PE 20:1_20:1

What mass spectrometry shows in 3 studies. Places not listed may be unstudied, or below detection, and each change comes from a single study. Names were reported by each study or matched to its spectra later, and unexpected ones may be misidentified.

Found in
- HCT116 spheroids (Homo sapiens) | 1 study
- HT-29 spheroids (Homo sapiens) | 1 study
- adrenal gland (Mus musculus) | 1 study
- liver (Mus musculus) | 1 study
- brain (Mus musculus) | 1 study